## Dopamine 3-O-sulfate

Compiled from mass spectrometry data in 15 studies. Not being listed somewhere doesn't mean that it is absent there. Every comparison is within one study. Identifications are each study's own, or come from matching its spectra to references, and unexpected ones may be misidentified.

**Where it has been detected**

* blood plasma (Homo sapiens)  10 studies
* urine (Homo sapiens)  3 studies
* blood serum (Homo sapiens)  1 study
* blood serum (Homo sapiens with Plasmodium falciparum)  1 study
* cerebrospinal fluid (Homo sapiens)  1 study
* blood plasma (Mus musculus)  1 study
* blood plasma (Mus musculus with Plasmodium chabaudi)  1 study
* hippocampus (Rattus norvegicus)  1 study

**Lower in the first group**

* blood plasma of healthy adults with overweight or obesity; high-dose glucagon vs placebo, both at 71 h of infusion: 1.9× (n=10)